Title: Lysosomal associated membrane protein 1 (LAMP1), Felis catus

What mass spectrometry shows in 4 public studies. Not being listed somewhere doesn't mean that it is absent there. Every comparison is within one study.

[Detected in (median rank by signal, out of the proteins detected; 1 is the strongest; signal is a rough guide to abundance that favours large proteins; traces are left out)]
* connective tissue: no. 440 of 1800 (1 study)
* blood serum: no. 480 of 1600 (1 study)
* skeletal muscle: no. 980 of 2100 (1 study)
* oocytes: no. 1400 of 3200 (1 study)
* renal medulla: no. 1300 of 2400 (1 study)
* renal cortex: no. 1500 of 2600 (1 study)